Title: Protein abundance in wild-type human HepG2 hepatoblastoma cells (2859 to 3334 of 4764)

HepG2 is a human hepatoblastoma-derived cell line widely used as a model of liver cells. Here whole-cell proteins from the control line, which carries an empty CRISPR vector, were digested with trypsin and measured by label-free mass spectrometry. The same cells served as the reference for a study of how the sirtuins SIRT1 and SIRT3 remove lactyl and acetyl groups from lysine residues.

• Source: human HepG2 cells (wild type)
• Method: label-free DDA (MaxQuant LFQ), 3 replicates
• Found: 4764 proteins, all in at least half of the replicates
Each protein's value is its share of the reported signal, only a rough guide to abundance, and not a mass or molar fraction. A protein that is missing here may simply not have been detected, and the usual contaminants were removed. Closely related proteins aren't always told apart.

2859. CRK  49 ppm
2860. SCRN1  49 ppm
2861. ARMCX3  49 ppm
2862. SENP3  49 ppm
2863. SEC62  49 ppm
2864. GTF3C5  49 ppm
2865. CLCN7  49 ppm
2866. COA4  49 ppm
2867. HIBADH  49 ppm
2868. GTF2E2  49 ppm
2869. GNL2  48 ppm
2870. FHL3  48 ppm
2871. SDAD1  48 ppm
2872. PHLDB2  48 ppm
2873. ARL6IP6  48 ppm
2874. VPS28  48 ppm
2875. UQCC6  48 ppm, detected in 2 of 3
2876. CPNE8  48 ppm
2877. ITPK1  48 ppm
2878. WDR46  48 ppm
2879. POLD1  48 ppm
2880. KRAS  48 ppm
2881. ELMO2  48 ppm
2882. ISG15  48 ppm
2883. CHP1  48 ppm
2884. HFE  48 ppm
2885. GTPBP10  48 ppm
2886. PLS1  48 ppm
2887. EMC4  48 ppm
2888. ARHGEF1  48 ppm
2889. DMAC1  48 ppm
2890. RP2  48 ppm
2891. PRPF38A  48 ppm
2892. MICA  48 ppm
2893. DDX50  48 ppm
2894. PPIG  48 ppm
2895. SLC35A4  48 ppm
2896. SCAF11  48 ppm
2897. EFEMP1  48 ppm
2898. BAX  48 ppm
2899. SMARCD1  48 ppm
2900. GTF3C4  48 ppm
2901. NEMF  48 ppm
2902. THOC7  48 ppm
2903. CHTF18  48 ppm
2904. PRP4K  48 ppm
2905. THYN1  48 ppm
2906. BID  48 ppm
2907. WDR26  48 ppm
2908. RMDN1  48 ppm
2909. PRPF38B  48 ppm
2910. ARID2  48 ppm
2911. MAP1S  47 ppm
2912. SCO1  47 ppm
2913. RIPOR1  47 ppm
2914. HGH1  47 ppm
2915. PITPNA  47 ppm
2916. CHAF1A  47 ppm
2917. MAVS  47 ppm
2918. CWC27  47 ppm
2919. ELOA  47 ppm
2920. THUMPD3  47 ppm
2921. CPVL  47 ppm
2922. LSG1  47 ppm
2923. IPO8  47 ppm
2924. GADD45GIP1  47 ppm
2925. NSRP1  47 ppm
2926. STX10  47 ppm
2927. TBC1D15  47 ppm
2928. BCL2L13  47 ppm
2929. NOL10  47 ppm
2930. FMR1  47 ppm
2931. DCAF7  47 ppm
2932. GLB1  47 ppm
2933. NUDCD3  47 ppm
2934. TELO2  47 ppm
2935. BRCC3  47 ppm
2936. USP48  47 ppm
2937. SPRYD4  47 ppm
2938. NT5C  47 ppm
2939. SLK  47 ppm
2940. NLN  47 ppm
2941. ACAA1  47 ppm
2942. NCAPG2  47 ppm
2943. SNCG  47 ppm
2944. SLC4A7  47 ppm
2945. C6orf120  47 ppm
2946. GMPPA  47 ppm
2947. MAP1LC3B2/MAP1LC3B/MAP1LC3A  47 ppm
2948. POLA1  46 ppm
2949. SARS2  46 ppm
2950. EPN2  46 ppm
2951. MDC1  46 ppm
2952. INTS11  46 ppm
2953. SPOUT1  46 ppm
2954. POGZ  46 ppm
2955. RCC1L  46 ppm
2956. LACTB  46 ppm
2957. UTP6  46 ppm
2958. NIF3L1  46 ppm
2959. WRNIP1  46 ppm
2960. PTPRK  46 ppm
2961. MEPCE  46 ppm
2962. AKAP13  46 ppm
2963. TIMM10  46 ppm, detected in 2 of 3
2964. RBM22  46 ppm
2965. POLR2C  46 ppm
2966. DPP9  46 ppm
2967. SPECC1  46 ppm
2968. RBM34  46 ppm
2969. TMEM205  46 ppm, detected in 2 of 3
2970. PUM1  46 ppm
2971. SLCO4A1  46 ppm
2972. TOR1A  46 ppm
2973. GLA  46 ppm
2974. CD2AP  46 ppm
2975. SHCBP1  46 ppm
2976. PLPBP  46 ppm
2977. ARIH1  46 ppm
2978. GLYR1  46 ppm
2979. GEMIN7  46 ppm
2980. BPTF  46 ppm
2981. PBRM1  46 ppm
2982. TMF1  46 ppm
2983. RPAP3  46 ppm
2984. DCXR  45 ppm
2985. NRBP1  45 ppm
2986. NDUFV3  45 ppm
2987. RFC1  45 ppm
2988. ARIH2  45 ppm
2989. EPS8  45 ppm
2990. MBD2  45 ppm
2991. ABCB10  45 ppm
2992. PAWR  45 ppm
2993. GMPR2  45 ppm
2994. MRPL34  45 ppm, detected in 2 of 3
2995. CRNKL1  45 ppm
2996. SLC6A6  45 ppm, detected in 2 of 3
2997. COMMD8  45 ppm
2998. CFAP298  45 ppm
2999. TSPAN13  45 ppm
3000. DYNLT1  45 ppm
3001. ADI1  45 ppm
3002. RPP40  45 ppm
3003. ZNF148  45 ppm
3004. MVD  45 ppm
3005. IGBP1  45 ppm
3006. PLPP2  45 ppm
3007. KLF5  45 ppm
3008. NAPG  45 ppm
3009. NDUFAF1  45 ppm
3010. IWS1  45 ppm
3011. THUMPD1  45 ppm
3012. MRPS10  45 ppm
3013. EVPL  45 ppm
3014. DHX38  45 ppm
3015. DHX33  45 ppm
3016. GNPAT  45 ppm
3017. BAZ1A  44 ppm
3018. STEAP3  44 ppm
3019. TIMM8B  44 ppm
3020. RACGAP1  44 ppm
3021. ORC2  44 ppm
3022. LIMCH1  44 ppm
3023. NFYA  44 ppm
3024. TRIR  44 ppm, detected in 2 of 3
3025. GCLM  44 ppm
3026. SLC25A17  44 ppm
3027. CCNB1  44 ppm
3028. SLC29A1  44 ppm
3029. LSM14B  44 ppm
3030. LPP  44 ppm
3031. ZBTB7B  44 ppm
3032. DHTKD1  44 ppm
3033. RIOK1  44 ppm
3034. ZC3H7A  44 ppm
3035. GMDS  44 ppm
3036. NELFA  44 ppm
3037. ANLN  44 ppm
3038. OCIAD2  44 ppm
3039. MOB4  44 ppm
3040. DPY19L1  44 ppm
3041. UQCC2  44 ppm
3042. OVCA2  44 ppm
3043. GPAA1  44 ppm
3044. TTC4  44 ppm
3045. ACP2  44 ppm
3046. GPR180  44 ppm
3047. COA7  44 ppm
3048. RUFY1  44 ppm
3049. MORF4L1  44 ppm
3050. ACBD5  44 ppm
3051. MRFAP1  44 ppm
3052. TDRKH  44 ppm
3053. UTP11  44 ppm
3054. ROBO1  44 ppm
3055. ALDH5A1  44 ppm
3056. MALT1  44 ppm
3057. ATP2B4  43 ppm
3058. COMMD3  43 ppm
3059. LARS2  43 ppm
3060. ACADSB  43 ppm
3061. ELP3  43 ppm
3062. DNAJC3  43 ppm
3063. GNB4  43 ppm
3064. PURB  43 ppm
3065. LLGL1  43 ppm
3066. CHCHD4  43 ppm
3067. GNAI1  43 ppm
3068. GTF2H1  43 ppm
3069. HSBP1  43 ppm
3070. TANC1  43 ppm
3071. PIGK  43 ppm
3072. NACC1  43 ppm
3073. IFT27  43 ppm
3074. DCTN3  43 ppm
3075. SLC26A2  43 ppm
3076. DDX28  43 ppm
3077. RIPK1  43 ppm, detected in 2 of 3
3078. PRC1  43 ppm
3079. TIA1  43 ppm
3080. NHLRC2  43 ppm
3081. FUNDC2  43 ppm
3082. UBE2H  43 ppm
3083. ARGLU1  43 ppm, detected in 2 of 3
3084. NFATC2IP  43 ppm
3085. HARS2  43 ppm
3086. BRD3  43 ppm
3087. HDAC7  43 ppm, detected in 2 of 3
3088. VPS35L  43 ppm
3089. GYG1  42 ppm
3090. SZRD1  42 ppm
3091. SNX27  42 ppm
3092. LMAN2L  42 ppm
3093. CCDC6  42 ppm
3094. AKR1C2  42 ppm
3095. DDX49  42 ppm
3096. AGTRAP  42 ppm
3097. PNPO  42 ppm
3098. PGM3  42 ppm
3099. CCNH  42 ppm
3100. MAPK3  42 ppm
3101. ORC3  42 ppm
3102. SEC24A  42 ppm
3103. KCNN4  42 ppm
3104. SUPT4H1  42 ppm
3105. HELLS  42 ppm
3106. TM9SF4  42 ppm
3107. HMGN5  42 ppm
3108. WDR55  42 ppm
3109. PPM1A  42 ppm
3110. POLE4  42 ppm, detected in 2 of 3
3111. RIMKLB  42 ppm, detected in 2 of 3
3112. RFTN1  42 ppm
3113. EI24  42 ppm
3114. MICALL1  42 ppm, detected in 2 of 3
3115. ATPAF2  42 ppm
3116. GLMN  42 ppm
3117. CLASP1  42 ppm
3118. SETD3  42 ppm
3119. CXADR  42 ppm
3120. TOM1  42 ppm
3121. PSCA  42 ppm
3122. UBE2O  42 ppm
3123. TLE3  41 ppm
3124. GALNT6  41 ppm
3125. TTYH3  41 ppm
3126. MSH3  41 ppm
3127. ABI2  41 ppm
3128. MRPS21  41 ppm
3129. PLCB3  41 ppm
3130. FGF2  41 ppm
3131. SMIM12  41 ppm
3132. HACL1  41 ppm
3133. DDX10  41 ppm
3134. ASCC3  41 ppm
3135. LAGE3  41 ppm
3136. CSRP2  41 ppm
3137. TPX2  41 ppm
3138. ARFIP2  41 ppm
3139. ACSF2  41 ppm
3140. AMPD2  41 ppm
3141. IFIT5  41 ppm
3142. ISOC2  41 ppm
3143. SELENOS  41 ppm
3144. ARL2  41 ppm
3145. COIL  41 ppm
3146. BAG5  41 ppm
3147. ZC3H4  41 ppm
3148. HINT3  41 ppm
3149. NEK7  41 ppm
3150. RDH13  41 ppm
3151. SDHD  41 ppm, detected in 2 of 3
3152. PSME3IP1  41 ppm
3153. TTI1  41 ppm
3154. PACS1  41 ppm
3155. EPN1  41 ppm
3156. FAM114A1  41 ppm
3157. SELENBP1  41 ppm
3158. DLG1  41 ppm
3159. HSPA13  41 ppm
3160. ITPRID2  41 ppm
3161. SUN1  41 ppm
3162. FARP2  41 ppm, detected in 2 of 3
3163. HECTD3  41 ppm
3164. HOOK3  40 ppm
3165. PTPMT1  40 ppm
3166. MLH1  40 ppm
3167. MAX  40 ppm
3168. MRGBP  40 ppm
3169. USP13  40 ppm
3170. RING1  40 ppm
3171. TRRAP  40 ppm
3172. APOOL  40 ppm
3173. TFIP11  40 ppm
3174. PAXBP1  40 ppm
3175. OSGEPL1  40 ppm
3176. GALE  40 ppm
3177. TPMT  40 ppm
3178. DDAH1  40 ppm
3179. PIGU  40 ppm
3180. XRCC1  40 ppm
3181. CD276  40 ppm, detected in 2 of 3
3182. TMBIM6  40 ppm
3183. SURF1  40 ppm
3184. SRSF4  40 ppm
3185. ARAP1  40 ppm
3186. BTAF1  40 ppm
3187. PPT2  40 ppm
3188. PDXP  40 ppm
3189. CNOT10  40 ppm
3190. JMJD6  40 ppm
3191. UTP25  40 ppm
3192. CDC27  40 ppm
3193. NIPBL  40 ppm
3194. MNAT1  40 ppm
3195. DDI2  40 ppm
3196. DPH2  39 ppm
3197. LIMD1  39 ppm
3198. PML  39 ppm
3199. ECSIT  39 ppm
3200. NSUN5  39 ppm
3201. RANBP9  39 ppm
3202. SYVN1  39 ppm
3203. ZNF787  39 ppm
3204. AARSD1  39 ppm
3205. DNTTIP2  39 ppm
3206. MRPS18A  39 ppm
3207. RANBP6  39 ppm
3208. YES1  39 ppm
3209. COL4A2  39 ppm
3210. MASTL  39 ppm
3211. PEDS1  39 ppm
3212. CDYL  39 ppm
3213. TFB1M  39 ppm
3214. TIMMDC1  39 ppm
3215. INCENP  39 ppm
3216. PPIL4  39 ppm
3217. ARFGEF2  39 ppm
3218. GNL3L  39 ppm
3219. VPS4A  39 ppm
3220. WASHC4  39 ppm
3221. GAA  39 ppm
3222. FRG1  39 ppm
3223. YBEY  39 ppm
3224. ZNF512  39 ppm
3225. DERA  39 ppm
3226. RAB3D  39 ppm
3227. MAD1L1  39 ppm
3228. ERC1  39 ppm
3229. PFKFB2  39 ppm
3230. RHOF  39 ppm
3231. LRRC8D  39 ppm
3232. UBE2Z  39 ppm
3233. ANKFY1  39 ppm
3234. SUSD2  39 ppm
3235. GOSR1  39 ppm
3236. AFG2A  39 ppm
3237. NUP58  39 ppm
3238. TIMM29  39 ppm
3239. RAP1GDS1  39 ppm
3240. MAPK14  38 ppm
3241. RPUSD3  38 ppm
3242. HMG20A  38 ppm
3243. EIF2D  38 ppm
3244. KRI1  38 ppm
3245. CDKAL1  38 ppm
3246. ATG9A  38 ppm
3247. GSN  38 ppm
3248. CSK  38 ppm
3249. XXYLT1  38 ppm
3250. TMEM223  38 ppm
3251. CTNNAL1  38 ppm
3252. TTC9C  38 ppm
3253. RBM33  38 ppm
3254. RAB3GAP1  38 ppm
3255. SLC4A2  38 ppm
3256. ZC3H18  38 ppm
3257. SMYD5  38 ppm
3258. CNOT7  38 ppm
3259. RTF2  38 ppm
3260. BCKDHB  38 ppm
3261. ICMT  38 ppm, detected in 2 of 3
3262. SEC24B  38 ppm
3263. GPD1L  38 ppm, detected in 2 of 3
3264. CDK5  38 ppm
3265. ACSS2  38 ppm
3266. CSPG4  38 ppm
3267. MMUT  38 ppm
3268. WDR6  38 ppm
3269. CORO7  38 ppm
3270. RSL24D1  38 ppm, detected in 2 of 3
3271. UPF3B  38 ppm
3272. CLN6  38 ppm
3273. MYO18A  38 ppm
3274. LZIC  38 ppm
3275. YIPF5  38 ppm, detected in 2 of 3
3276. RNASEH2C  38 ppm
3277. POLR2G  37 ppm
3278. CDK13  37 ppm, detected in 2 of 3
3279. SLC52A2  37 ppm
3280. AARS2  37 ppm
3281. BCKDHA  37 ppm
3282. COBL  37 ppm
3283. TRIM33  37 ppm
3284. TSEN34  37 ppm
3285. UFC1  37 ppm
3286. KIF14  37 ppm
3287. CAB39  37 ppm
3288. RNF114  37 ppm
3289. ATP2C1  37 ppm
3290. MAP7D1  37 ppm
3291. TMEM30A  37 ppm
3292. SLC5A6  37 ppm, detected in 2 of 3
3293. GPN1  37 ppm
3294. TTC38  37 ppm
3295. FASTKD5  37 ppm
3296. GTF2H4  37 ppm
3297. TMEM209  37 ppm
3298. CBS  37 ppm
3299. UTRN  37 ppm
3300. PYCR3  37 ppm
3301. DOCK7  37 ppm
3302. DCAF8  37 ppm
3303. GTF3C1  37 ppm
3304. IRF2BPL  37 ppm
3305. NUDT1  37 ppm
3306. SPRYD7  37 ppm
3307. PEA15  36 ppm
3308. SPATS2L  36 ppm
3309. PPP2R5E  36 ppm
3310. PEG10  36 ppm
3311. EIF4E2  36 ppm
3312. VPS45  36 ppm
3313. ATE1  36 ppm
3314. POLD3  36 ppm
3315. MRM3  36 ppm
3316. PKN3  36 ppm
3317. PM20D2  36 ppm
3318. SH3BGRL  36 ppm
3319. RHOT2  36 ppm
3320. LIG3  36 ppm
3321. KLC2  36 ppm
3322. GPC1  36 ppm
3323. TCIRG1  36 ppm
3324. ITSN1  36 ppm
3325. NHSL3  36 ppm
3326. RABGGTA  36 ppm
3327. CAMSAP2  36 ppm
3328. ASMTL  36 ppm
3329. UNC119B  36 ppm, detected in 2 of 3
3330. VPS25  36 ppm
3331. ADAM15  36 ppm
3332. MIEN1  36 ppm
3333. ZNF384  36 ppm
3334. MMGT1  36 ppm